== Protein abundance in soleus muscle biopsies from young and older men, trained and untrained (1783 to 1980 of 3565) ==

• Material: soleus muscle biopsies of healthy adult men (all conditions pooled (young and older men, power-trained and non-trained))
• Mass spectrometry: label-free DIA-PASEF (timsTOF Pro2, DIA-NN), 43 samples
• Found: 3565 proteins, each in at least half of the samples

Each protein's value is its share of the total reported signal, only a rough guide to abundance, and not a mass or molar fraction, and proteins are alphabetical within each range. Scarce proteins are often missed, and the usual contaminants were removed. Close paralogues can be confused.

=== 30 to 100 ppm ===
gene_name	protein_id	name
A2ML1	A8K2U0	Alpha-2-macroglobulin-like protein 1
AASDHPPT	Q9NRN7	L-aminoadipate-semialdehyde dehydrogenase-phosphopantetheinyl transferase
ABCF3	Q9NUQ8	ATP-binding cassette sub-family F member 3
ACSF3	Q4G176	Malonate--CoA ligase ACSF3, mitochondrial
ACTL6A	O96019	Actin-like protein 6A
ADH1B	P00325	All-trans-retinol dehydrogenase [NAD(+)] ADH1B
AGO2	Q9UKV8	Protein argonaute-2
AGT	P01019	Angiotensinogen
AMPD3	Q01432	AMP deaminase 3
AP1M1	Q9BXS5	AP-1 complex subunit mu-1
APOL2	Q9BQE5	Apolipoprotein L2
AQP4	P55087	Aquaporin-4
ARFGAP2	Q8N6H7	ADP-ribosylation factor GTPase-activating protein 2
ARHGAP1	Q07960	Rho GTPase-activating protein 1
ARIH1	Q9Y4X5	E3 ubiquitin-protein ligase ARIH1
ASB2	Q96Q27	Ankyrin repeat and SOCS box protein 2
ATG7	O95352	Ubiquitin-like modifier-activating enzyme ATG7
ATP2B4	P23634	Plasma membrane calcium-transporting ATPase 4
ATP6V1H	Q9UI12	V-type proton ATPase subunit H
BOLA2	Q9H3K6	BolA-like protein 2
BUB3	O43684	Mitotic checkpoint protein BUB3
BZW1	Q7L1Q6	eIF5-mimic protein 2
C1R	P00736	Complement C1r subcomponent
CAPRIN1	Q14444	Caprin-1
CARD19	Q96LW7	Caspase recruitment domain-containing protein 19
CARNS1	A5YM72	Carnosine synthase 1
CARS1	P49589	Cysteine--tRNA ligase, cytoplasmic
CCDC47	Q96A33	PAT complex subunit CCDC47
CCDC51	Q96ER9	Mitochondrial potassium channel
CELF1	Q92879	CUGBP Elav-like family member 1
CHMP4A	Q9BY43	Charged multivesicular body protein 4a
CLINT1	Q14677	Clathrin interactor 1
CLYBL	Q8N0X4	Citramalyl-CoA lyase, mitochondrial
COMTD1	Q86VU5	Catechol O-methyltransferase domain-containing protein 1
COPA	P53621	Coatomer subunit alpha
COPB1	P53618	Coatomer subunit beta
CRADD	P78560	Death domain-containing protein CRADD
CRYL1	Q9Y2S2	Lambda-crystallin homolog
CTNND1	O60716	Catenin delta-1
DEK	P35659	Protein DEK
DEPTOR	Q8TB45	DEP domain-containing mTOR-interacting protein
DIAPH1	O60610	Protein diaphanous homolog 1
DMBT1	Q9UGM3	Scavenger receptor cysteine-rich domain-containing protein DMBT1
DNAJC19	Q96DA6	Mitochondrial import inner membrane translocase subunit TIM14
DTD1	Q8TEA8	D-aminoacyl-tRNA deacylase 1
DUSP28	Q4G0W2	Dual specificity phosphatase 28
EGFLAM	Q63HQ2	Pikachurin
EHBP1L1	Q8N3D4	EH domain-binding protein 1-like protein 1
EIF2B1	Q14232	Translation initiation factor eIF2B subunit alpha
EMC2	Q15006	ER membrane protein complex subunit 2
EMC7	Q9NPA0	Endoplasmic reticulum membrane protein complex subunit 7
ENPP4	Q9Y6X5	Bis(5'-adenosyl)-triphosphatase ENPP4
EPN1	Q9Y6I3	Epsin-1
ERP44	Q9BS26	Endoplasmic reticulum resident protein 44
ESYT2	A0FGR8	Extended synaptotagmin-2
ETFRF1	Q6IPR1	Electron transfer flavoprotein regulatory factor 1
FBLN1	P23142	Fibulin-1
FDX1	P10109	Adrenodoxin, mitochondrial
FITM2	Q8N6M3	Acyl-coenzyme A diphosphatase FITM2
FLOT2	Q14254	Flotillin-2
FMC1	Q96HJ9	Protein FMC1 homolog
FN3KRP	Q9HA64	Ketosamine-3-kinase
FXR2	P51116	RNA-binding protein FXR2
FYTTD1	Q96QD9	UAP56-interacting factor
GATM	P50440	Glycine amidinotransferase, mitochondrial
GCLC	P48506	Glutamate--cysteine ligase catalytic subunit
GET4	Q7L5D6	Golgi to ER traffic protein 4 homolog
GGH	Q92820	Gamma-glutamyl hydrolase
GSPT1	P15170	Eukaryotic peptide chain release factor GTP-binding subunit ERF3A
GUK1	Q16774	Guanylate kinase
H1-5	P16401	Histone H1.5
HDLBP	Q00341	Vigilin
HECTD1	Q9ULT8	E3 ubiquitin-protein ligase HECTD1
HINT2	Q9BX68	Adenosine 5'-monophosphoramidase HINT2
HNRNPUL1	Q9BUJ2	Heterogeneous nuclear ribonucleoprotein U-like protein 1
HOMER2	Q9NSB8	Homer protein homolog 2
HSDL1	Q3SXM5	Inactive hydroxysteroid dehydrogenase-like protein 1
HSPA12B	Q96MM6	Heat shock 70 kDa protein 12B
HTRA2	O43464	Serine protease HTRA2, mitochondrial
HUWE1	Q7Z6Z7	E3 ubiquitin-protein ligase HUWE1
HYOU1	Q9Y4L1	Hypoxia up-regulated protein 1
IAH1	Q2TAA2	Isoamyl acetate-hydrolyzing esterase 1 homolog
IGFN1	Q86VF2	Immunoglobulin-like and fibronectin type III domain-containing protein 1
IGHV5-51	A0A0C4DH38	Immunoglobulin heavy variable 5-51
ILF2	Q12905	Interleukin enhancer-binding factor 2
ILVBL	A1L0T0	2-hydroxyacyl-CoA lyase 2
ISYNA1	Q9NPH2	Inositol-3-phosphate synthase 1
KHDRBS1	Q07666	KH domain-containing, RNA-binding, signal transduction-associated protein 1
KPNA1	P52294	Importin subunit alpha-5
KYAT1	Q16773	Kynurenine--oxoglutarate transaminase 1
LAMA4	Q16363	Laminin subunit alpha-4
LHPP	Q9H008	Phospholysine phosphohistidine inorganic pyrophosphate phosphatase
LNPEP	Q9UIQ6	Leucyl-cystinyl aminopeptidase
LSM2	Q9Y333	U6 snRNA-associated Sm-like protein LSm2
MCAM	P43121	Cell surface glycoprotein MUC18
MESD	Q14696	LRP chaperone MESD
MRPL16	Q9NX20	Large ribosomal subunit protein uL16m
MRPL22	Q9NWU5	Large ribosomal subunit protein uL22m
MRPL24	Q96A35	Large ribosomal subunit protein uL24m
MRPL45	Q9BRJ2	Large ribosomal subunit protein mL45
MRPS5	P82675	Small ribosomal subunit protein uS5m
MRPS9	P82933	Small ribosomal subunit protein uS9m
MSRB2	Q9Y3D2	Methionine-R-sulfoxide reductase B2, mitochondrial
MT-ATP8	P03928	ATP synthase F(0) complex subunit 8
MTFP1	Q9UDX5	Mitochondrial fission process protein 1
MTIF2	P46199	Translation initiation factor IF-2, mitochondrial
MTREX	P42285	Exosome RNA helicase MTR4
MYG1	Q9HB07	MYG1 exonuclease
MYH16	Q9H6N6	Putative uncharacterized protein MYH16
MYLK3	Q32MK0	Myosin light chain kinase 3
MYO18B	Q8IUG5	Unconventional myosin-XVIIIb
NAPG	Q99747	Gamma-soluble NSF attachment protein
NCK1	P16333	SH2/SH3 adapter protein NCK1
NDUFAF3	Q9BU61	NADH dehydrogenase [ubiquinone] 1 alpha subcomplex assembly factor 3
NIBAN1	Q9BZQ8	Protein Niban 1
NME3	Q13232	Nucleoside diphosphate kinase 3
NMNAT3	Q96T66	Nicotinamide/nicotinic acid mononucleotide adenylyltransferase 3
NMT1	P30419	Glycylpeptide N-tetradecanoyltransferase 1
NT5C2	P49902	Cytosolic purine 5'-nucleotidase
NUBP1	P53384	Cytosolic Fe-S cluster assembly factor NUBP1
NUDCD2	Q8WVJ2	NudC domain-containing protein 2
NUDT2	P50583	Bis(5'-nucleosyl)-tetraphosphatase [asymmetrical]
NUDT9	Q9BW91	ADP-ribose pyrophosphatase, mitochondrial
NUP93	Q8N1F7	Nuclear pore complex protein Nup93
NUP98	P52948	Nuclear pore complex protein Nup98-Nup96
OLFML1	Q6UWY5	Olfactomedin-like protein 1
OSGEP	Q9NPF4	tRNA N6-adenosine threonylcarbamoyltransferase
PARVA	Q9NVD7	Alpha-parvin
PDIA4	P13667	Protein disulfide-isomerase A4
PECAM1	P16284	Platelet endothelial cell adhesion molecule
PGM3	O95394	Phosphoacetylglucosamine mutase
PIP4K2B	P78356	Phosphatidylinositol 5-phosphate 4-kinase type-2 beta
PMM2	O15305	Phosphomannomutase 2
POFUT1	Q9H488	GDP-fucose protein O-fucosyltransferase 1
POLDIP2	Q9Y2S7	Polymerase delta-interacting protein 2
PON1	P27169	Serum paraoxonase/arylesterase 1
PPIL1	Q9Y3C6	Peptidyl-prolyl cis-trans isomerase-like 1
PPP1R12A	O14974	Protein phosphatase 1 regulatory subunit 12A
PPP2R3A	Q06190	Serine/threonine-protein phosphatase 2A regulatory subunit B'' subunit alpha
PRUNE1	Q86TP1	Exopolyphosphatase PRUNE1
PSMD5	Q16401	26S proteasome non-ATPase regulatory subunit 5
PSMD9	O00233	26S proteasome non-ATPase regulatory subunit 9
QKI	Q96PU8	KH domain-containing RNA-binding protein QKI
RALY	Q9UKM9	RNA-binding protein Raly
REXO2	Q9Y3B8	Oligoribonuclease, mitochondrial
RNF170	Q96K19	E3 ubiquitin-protein ligase RNF170
RPA2	P15927	Replication protein A 32 kDa subunit
RPL34	P49207	Large ribosomal subunit protein eL34
RPL37A	P61513	Large ribosomal subunit protein eL43
RRAD	P55042	GTP-binding protein RAD
S100A11	P31949	Protein S100-A11
SAR1A	Q9NR31	Small COPII coat GTPase SAR1A
SARS2	Q9NP81	Serine--tRNA ligase, mitochondrial
SEC11A	P67812	Signal peptidase complex catalytic subunit SEC11A
SEC23A	Q15436	Protein transport protein Sec23A
SEC61B	P60468	Protein transport protein Sec61 subunit beta
SEPTIN9	Q9UHD8	Septin-9
SF3A3	Q12874	Splicing factor 3A subunit 3
SF3B2	Q13435	Splicing factor 3B subunit 2
SF3B3	Q15393	Splicing factor 3B subunit 3
SH3KBP1	Q96B97	SH3 domain-containing kinase-binding protein 1
SLC16A3	O15427	Monocarboxylate transporter 4
SLC29A1	Q99808	Equilibrative nucleoside transporter 1
SLC2A4	P14672	Solute carrier family 2, facilitated glucose transporter member 4
SMAP1	Q8IYB5	Stromal membrane-associated protein 1
SNRPD1	P62314	Small nuclear ribonucleoprotein Sm D1
SNRPD2	P62316	Small nuclear ribonucleoprotein Sm D2
SRA1	Q9HD15	Steroid receptor RNA activator 1
STAC3	Q96MF2	SH3 and cysteine-rich domain-containing protein 3
STARD10	Q9Y365	START domain-containing protein 10
STRN3	Q13033	Striatin-3
SUB1	P53999	Activated RNA polymerase II transcriptional coactivator p15
SUGT1	Q9Y2Z0	Protein SGT1 homolog
TACC2	O95359	Transforming acidic coiled-coil-containing protein 2
TCEA3	O75764	Transcription elongation factor A protein 3
TEX264	Q9Y6I9	Testis-expressed protein 264
THBS4	P35443	Thrombospondin-4
THEM6	Q8WUY1	Protein THEM6
THNSL1	Q8IYQ7	Threonine synthase-like 1
THRAP3	Q9Y2W1	Thyroid hormone receptor-associated protein 3
TMCO1	Q9UM00	Calcium load-activated calcium channel
TMEM120A	Q9BXJ8	Transmembrane protein 120A
TMEM38B	Q9NVV0	Trimeric intracellular cation channel type B
TOM1L2	Q6ZVM7	TOM1-like protein 2
TOMM22	Q9NS69	Mitochondrial import receptor subunit TOM22 homolog
TOMM40	O96008	Mitochondrial import receptor subunit TOM40 homolog
TPD52L1	Q16890	Tumor protein D53
TRIM25	Q14258	E3 ubiquitin/ISG15 ligase TRIM25
UBA2	Q9UBT2	SUMO-activating enzyme subunit 2
UBA6	A0AVT1	Ubiquitin-like modifier-activating enzyme 6
UBXN6	Q9BZV1	UBX domain-containing protein 6
UFL1	O94874	E3 UFM1-protein ligase 1
USP9X	Q93008	Ubiquitin carboxyl-terminal hydrolase 9X
VCAN	P13611	Versican core protein
VPS13C	Q709C8	Intermembrane lipid transfer protein VPS13C
VPS16	Q9H269	Vacuolar protein sorting-associated protein 16 homolog
VPS29	Q9UBQ0	Vacuolar protein sorting-associated protein 29
VPS36	Q86VN1	Vacuolar protein-sorting-associated protein 36